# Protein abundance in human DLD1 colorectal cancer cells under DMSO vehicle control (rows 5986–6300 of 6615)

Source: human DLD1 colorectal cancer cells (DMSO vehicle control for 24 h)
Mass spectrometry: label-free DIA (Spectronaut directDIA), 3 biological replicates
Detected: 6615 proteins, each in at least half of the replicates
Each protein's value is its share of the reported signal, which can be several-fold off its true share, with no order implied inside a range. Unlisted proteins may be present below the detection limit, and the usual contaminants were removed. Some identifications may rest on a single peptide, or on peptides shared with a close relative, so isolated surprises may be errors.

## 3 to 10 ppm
Gene	Name
ABCD1	ATP-binding cassette sub-family D member 1
ABRAXAS1	BRCA1-A complex subunit Abraxas 1
ACTL6B	Actin-like protein 6B
ACTN2	Alpha-actinin-2
ADSS1	Adenylosuccinate synthetase isozyme 1
ANK1	Ankyrin-1
ANKRD13A	Ankyrin repeat domain-containing protein 13A
ANKRD52	Serine/threonine-protein phosphatase 6 regulatory ankyrin repeat subunit C
ANTKMT	Adenine nucleotide translocase lysine N-methyltransferase
AP4M1	AP-4 complex subunit mu-1
AP5B1	AP-5 complex subunit beta-1
AP5S1	AP-5 complex subunit sigma-1
APC	Adenomatous polyposis coli protein
APH1A	Gamma-secretase subunit APH-1A
APPBP2	Amyloid protein-binding protein 2
ARFRP1	ADP-ribosylation factor-related protein 1
ARHGAP21	Rho GTPase-activating protein 21
ARHGEF17	Rho guanine nucleotide exchange factor 17
ARMC5	Armadillo repeat-containing protein 5
ARSA	Arylsulfatase A
ARSB	Arylsulfatase B
ARVCF	Splicing regulator ARVCF
ASB1	Ankyrin repeat and SOCS box protein 1
ATP23	Mitochondrial inner membrane protease ATP23 homolog
ATP2B4	Plasma membrane calcium-transporting ATPase 4
ATRN	Attractin
BAG4	BAG family molecular chaperone regulator 4
BAP1	Ubiquitin carboxyl-terminal hydrolase BAP1
BCAP29	B-cell receptor-associated protein 29
BNIP2	BCL2/adenovirus E1B 19 kDa protein-interacting protein 2
BSDC1	BSD domain-containing protein 1
C12orf57	Protein C10
C1orf50	Uncharacterized protein C1orf50
C1QTNF3	Complement C1q tumor necrosis factor-related protein 3
C5orf24	UPF0461 protein C5orf24
CBX2	Chromobox protein homolog 2
CCDC28A	Coiled-coil domain-containing protein 28A
CCDC61	Centrosomal protein CCDC61
CCNC	Cyclin-C
CD320	CD320 antigen
CDC42EP3	Cdc42 effector protein 3
CDK2AP1	Cyclin-dependent kinase 2-associated protein 1
CDK5RAP2	CDK5 regulatory subunit-associated protein 2
CENPM	Centromere protein M
CENPU	Centromere protein U
CES2	Cocaine esterase
CHD7	Chromodomain-helicase-DNA-binding protein 7
CHURC1	Protein Churchill
CIAO3	Cytosolic iron-sulfur assembly component 3
CIB1	Calcium and integrin-binding protein 1
CLASRP	CLK4-associating serine/arginine rich protein
CLDN4	Claudin-4
CLTB	Clathrin light chain B
CMTR2	Cap-specific mRNA (nucleoside-2'-O-)-methyltransferase 2
COA1	Cytochrome c oxidase assembly factor 1 homolog
COL6A1	Collagen alpha-1(VI) chain
COQ7	NADPH-dependent 3-demethoxyubiquinone 3-hydroxylase, mitochondrial
CRACR2A	EF-hand calcium-binding domain-containing protein 4B
CRACR2B	EF-hand calcium-binding domain-containing protein 4A
CSNK1G2	Casein kinase I isoform gamma-2
CSRP2	Cysteine and glycine-rich protein 2
CTDSP1	Carboxy-terminal domain RNA polymerase II polypeptide A small phosphatase 1
CUEDC2	CUE domain-containing protein 2
CYP20A1	Cytochrome P450 20A1
CYP4V2	Cytochrome P450 4V2
DAAM1	Disheveled-associated activator of morphogenesis 1
DCUN1D3	DCN1-like protein 3
DENND6A	Protein DENND6A
DHX34	Probable ATP-dependent RNA helicase DHX34
DPH6	Diphthine--ammonia ligase
DPYSL4	Dihydropyrimidinase-related protein 4
DTX2	Probable E3 ubiquitin-protein ligase DTX2
DXO	Decapping and exoribonuclease protein
EEF2KMT	Protein-lysine N-methyltransferase EEF2KMT
EPG5	Ectopic P granules protein 5 homolog
EPHB6	Ephrin type-B receptor 6
ERCC4	DNA repair endonuclease XPF
ERCC6	Chimeric ERCC6-PGBD3 protein
ESRRA	Steroid hormone receptor ERR1
ETV3	ETS translocation variant 3
ETV6	Transcription factor ETV6
FAAP100	Fanconi anemia core complex-associated protein 100
FADS3	Fatty acid desaturase 3
FAM117B	Protein FAM117B
FAM83F	Protein FAM83F
FBH1	F-box DNA helicase 1
FBLIM1	Filamin-binding LIM protein 1
FBXO11	F-box only protein 11
FBXO6	F-box only protein 6
FCHSD1	F-BAR and double SH3 domains protein 1
FEZ2	Fasciculation and elongation protein zeta-2
FHIP2B	FHF complex subunit HOOK-interacting protein 2B
FIRRM	FIGNL1-interacting regulator of recombination and mitosis
FLVCR1	Choline/ethanolamine transporter FLVCR1
FOXO3	Forkhead box protein O3
GABPB1	GA-binding protein subunit beta-1
GALNS	N-acetylgalactosamine-6-sulfatase
GAMT	Guanidinoacetate N-methyltransferase
GARRE1	Granule associated Rac and RHOG effector protein 1
GEN1	Flap endonuclease GEN homolog 1
GGCX	Vitamin K-dependent gamma-carboxylase
GGNBP2	Gametogenetin-binding protein 2
GLIPR2	Golgi-associated plant pathogenesis-related protein 1
GPALPP1	GPALPP motifs-containing protein 1
GPATCH1	G patch domain-containing protein 1
GPR27	Probable G-protein coupled receptor 27
GPRIN1	G protein-regulated inducer of neurite outgrowth 1
GPRIN2	G protein-regulated inducer of neurite outgrowth 2
GPS2	G protein pathway suppressor 2
GTF2H1	General transcription factor IIH subunit 1
H2BC11	Histone H2B type 1-J
HERPUD1	Homocysteine-responsive endoplasmic reticulum-resident ubiquitin-like domain member 1 protein
HEXIM2	Protein HEXIM2
HMGA2	High mobility group protein HMGI-C
HMGN3	High mobility group nucleosome-binding domain-containing protein 3
HOMER3	Homer protein homolog 3
HSD3B1/HSD3B2	3 beta-hydroxysteroid dehydrogenase/Delta 5-->4-isomerase type 1
HSPB6	Heat shock protein beta-6
IMPACT	Protein IMPACT
ING2	Inhibitor of growth protein 2
ISG20L2	Interferon-stimulated 20 kDa exonuclease-like 2
ITPRIP	Inositol 1,4,5-trisphosphate receptor-interacting protein
JPT1	Jupiter microtubule associated homolog 1
JUND	Transcription factor JunD
KANSL3	KAT8 regulatory NSL complex subunit 3
KCTD18	BTB/POZ domain-containing protein KCTD18
KIF13B	Kinesin-like protein KIF13B
KLHDC2	Kelch domain-containing protein 2
KMT2B	Histone-lysine N-methyltransferase 2B
KMT2D	Histone-lysine N-methyltransferase 2D
KNL1	Outer kinetochore KNL1 complex subunit KNL1
KRIT1	Krev interaction trapped protein 1
KRTCAP2	Dolichyl-diphosphooligosaccharide--protein glycosyltransferase subunit KCP2
LARGE2	Xylosyl- and glucuronyltransferase LARGE2
LEPROT	Leptin receptor gene-related protein
LIN9	Protein lin-9 homolog
LMBRD2	G-protein coupled receptor-associated protein LMBRD2
LRCH3	DISP complex protein LRCH3
LRIF1	Ligand-dependent nuclear receptor-interacting factor 1
LRR1	Leucine-rich repeat protein 1
LRRC20	Leucine-rich repeat-containing protein 20
LRRC75A	Leucine-rich repeat-containing protein 75A
LRRC8E	Volume-regulated anion channel subunit LRRC8E
MACO1	Macoilin
MARK1	Serine/threonine-protein kinase MARK1
MARVELD2	MARVEL domain-containing protein 2
MAST3	Microtubule-associated serine/threonine-protein kinase 3
MB	Myoglobin
MBTPS1	Membrane-bound transcription factor site-1 protease
MCM3AP	Germinal-center associated nuclear protein
MCRIP2	MAPK regulated corepressor interacting protein 2
METTL17	Ribosome assembly protein METTL17, mitochondrial
METTL8	Methyltransferase-like protein
MGAT4B	Alpha-1,3-mannosyl-glycoprotein 4-beta-N-acetylglucosaminyltransferase B
MIB1	E3 ubiquitin-protein ligase MIB1
MICALL2	MICAL-like protein 2
MON1A	Vacuolar fusion protein MON1 homolog A
MPLKIP	M-phase-specific PLK1-interacting protein
MRPL33	Large ribosomal subunit protein bL33m
MT-ATP8	ATP synthase F(0) complex subunit 8
MTERF4	Transcription termination factor 4, mitochondrial
NAGPA	N-acetylglucosamine-1-phosphodiester alpha-N-acetylglucosaminidase
NARF	Nuclear prelamin A recognition factor
NDE1	Nuclear distribution protein nudE homolog 1
NDFIP2	NEDD4 family-interacting protein 2
NEK3	Serine/threonine-protein kinase Nek3
NFKBIE	NF-kappa-B inhibitor epsilon
NIN	Ninein
NMT2	Glycylpeptide N-tetradecanoyltransferase 2
NPNT	Nephronectin
NTN4	Netrin-4
ODF2	Outer dense fiber protein 2
OPHN1	Oligophrenin-1
OSBPL7	Oxysterol-binding protein-related protein 7
PANX1	Pannexin-1
PARL	Presenilin-associated rhomboid-like protein, mitochondrial
PBLD	Phenazine biosynthesis-like domain-containing protein
PDCD7	Programmed cell death protein 7
PEX16	Peroxisomal membrane protein PEX16
PHF12	PHD finger protein 12
PHYH	Phytanoyl-CoA dioxygenase, peroxisomal
PIGQ	Phosphatidylinositol N-acetylglucosaminyltransferase subunit Q
PIK3CA	Phosphatidylinositol 4,5-bisphosphate 3-kinase catalytic subunit alpha isoform
PIP5K1C	Phosphatidylinositol 4-phosphate 5-kinase type-1 gamma
PKMYT1	Membrane-associated tyrosine- and threonine-specific cdc2-inhibitory kinase
PKNOX1	Homeobox protein PKNOX1
PLA2G6	85/88 kDa calcium-independent phospholipase A2
PMM1	Phosphomannomutase 1
POGK	Pogo transposable element with KRAB domain
POLG2	DNA polymerase subunit gamma-2
POLL	DNA polymerase lambda
POT1	Protection of telomeres protein 1
PTCD2	Pentatricopeptide repeat-containing protein 2, mitochondrial
PTPRG	Receptor-type tyrosine-protein phosphatase gamma
PTPRJ	Receptor-type tyrosine-protein phosphatase eta
PXMP2	Peroxisomal membrane protein 2
QRICH2	Glutamine-rich protein 2
QSER1	Glutamine and serine-rich protein 1
R3HCC1	R3H and coiled-coil domain-containing protein 1
R3HDM1	R3H domain-containing protein 1
RAPGEF1	Rap guanine nucleotide exchange factor 1
RBBP8NL	RBBP8 N-terminal-like protein
RBIS	Ribosomal biogenesis factor
RBL1	Retinoblastoma-like protein 1
RC3H1	Roquin-1
RCBTB1	RCC1 and BTB domain-containing protein 1
RECQL4	ATP-dependent DNA helicase Q4
RFX5	DNA-binding protein RFX5
RGPD1/RGPD2	RANBP2-like and GRIP domain-containing protein 1
RHOT1	Mitochondrial Rho GTPase 1
RNASEL	2-5A-dependent ribonuclease
RNF168	E3 ubiquitin-protein ligase RNF168
RNF34	E3 ubiquitin-protein ligase RNF34
RNF7	RING-box protein 2
ROR1	Inactive tyrosine-protein kinase transmembrane receptor ROR1
RPS6KA5	Ribosomal protein S6 kinase alpha-5
RPS6KB2	Ribosomal protein S6 kinase beta-2
RREB1	Ras-responsive element-binding protein 1
RUFY2	RUN and FYVE domain-containing protein 2
RWDD2A	RWD domain-containing protein 2A
S100A4	Protein S100-A4
SAMD4A	Protein Smaug homolog 1
SARAF	Store-operated calcium entry-associated regulatory factor
SAV1	Protein salvador homolog 1
SC5D	Lathosterol oxidase
SENP6	Sentrin-specific protease 6
SEPTIN3	Neuronal-specific septin-3
SETMAR	Histone-lysine N-methyltransferase SETMAR
SGK3	Serine/threonine-protein kinase Sgk3
SH3D19	SH3 domain-containing protein 19
SKA3	Spindle and kinetochore-associated protein 3
SLC12A9	Solute carrier family 12 member 9
SLC27A1	Long-chain fatty acid transport protein 1
SLC29A2	Equilibrative nucleoside transporter 2
SLC2A3/SLC2A14	Solute carrier family 2, facilitated glucose transporter member 3
SLC35F6	Solute carrier family 35 member F6
SLC39A10	Zinc transporter ZIP10
SLC39A9	Zinc transporter ZIP9
SLC41A3	Solute carrier family 41 member 3
SLC7A6	Y+L amino acid transporter 2
SMIM12	Small integral membrane protein 12
SMIM22	Small integral membrane protein 22
SNAP47	Synaptosomal-associated protein 47
SP2	Transcription factor Sp2
SP3	Transcription factor Sp3
SPATA9	Spermatogenesis-associated protein 9
SPG11	Spatacsin
STK35	Serine/threonine-protein kinase 35
STXBP4	Syntaxin-binding protein 4
STXBP5	Syntaxin-binding protein 5
STYX	Serine/threonine/tyrosine-interacting protein
SUCO	SUN domain-containing ossification factor
SUOX	Sulfite oxidase, mitochondrial
SYT3	Synaptotagmin-3
TADA3	Transcriptional adapter 3
TAF10	Transcription initiation factor TFIID subunit 10
TBX3	T-box transcription factor TBX3
TCP11L1	T-complex protein 11-like protein 1
TEDC1	Tubulin epsilon and delta complex protein 1
TENT4A	Terminal nucleotidyltransferase 4A
TG	Thyroglobulin
TGFBR1	TGF-beta receptor type-1
TIPIN	TIMELESS-interacting protein
TM4SF1	Transmembrane 4 L6 family member 1
TMCO4	Transmembrane and coiled-coil domain-containing protein 4
TMEM131	Transmembrane protein 131
TMEM179B	Transmembrane protein 179B
TMEM65	Transmembrane protein 65
TNFRSF19	Tumor necrosis factor receptor superfamily member 19
TOMM5	Mitochondrial import receptor subunit TOM5 homolog
TOR3A	Torsin-3A
TOR4A	Torsin-4A
TPGS1	Tubulin polyglutamylase complex subunit 1
TRAM1	Translocating chain-associated membrane protein 1
TRAPPC6A	Trafficking protein particle complex subunit 6A
TRIM41	E3 ubiquitin-protein ligase TRIM41
TRIM44	Tripartite motif-containing protein 44
TRIM68	E3 ubiquitin-protein ligase TRIM68
TRMT13	tRNA:m(4)X modification enzyme TRM13 homolog
TSPAN6	Tetraspanin-6
TSR3	18S rRNA aminocarboxypropyltransferase
TTC33	Tetratricopeptide repeat protein 33
TTC39A	Tetratricopeptide repeat protein 39A
TTC6	Tetratricopeptide repeat protein 6
TTC7A	Tetratricopeptide repeat protein 7A
TTC9	Tetratricopeptide repeat protein 9A
TULP3	Tubby-related protein 3
TYK2	Non-receptor tyrosine-protein kinase TYK2
UPF3A	Regulator of nonsense transcripts 3A
USF2	Upstream stimulatory factor 2
VPS37A	Vacuolar protein sorting-associated protein 37A
WDR59	GATOR2 complex protein WDR59
WDR91	WD repeat-containing protein 91
WNT5A	Protein Wnt-5a
WRAP73	WD repeat-containing protein WRAP73
WRN	Bifunctional 3'-5' exonuclease/ATP-dependent helicase WRN
XRCC3	DNA repair protein XRCC3
ZBTB40	Zinc finger and BTB domain-containing protein 40
ZC2HC1A	Zinc finger C2HC domain-containing protein 1A
ZDHHC13	Palmitoyltransferase ZDHHC13
ZFYVE19	Abscission/NoCut checkpoint regulator
ZMAT2	Zinc finger matrin-type protein 2
ZNF131	Zinc finger protein 131
ZNF185	Zinc finger protein 185
ZNF195	Zinc finger protein 195
ZNF428	Zinc finger protein 428
ZNF451	E3 SUMO-protein ligase ZNF451
ZNF473/ZNF607	Zinc finger protein 473
ZNF555	Zinc finger protein 555
ZNF654	Zinc finger protein 654
ZNF668	Zinc finger protein 668
ZNF703	Zinc finger protein 703
ZNF850	Zinc finger protein 850
ZSWIM8	Zinc finger SWIM domain-containing protein 8
ZSWIM9	Uncharacterized protein ZSWIM9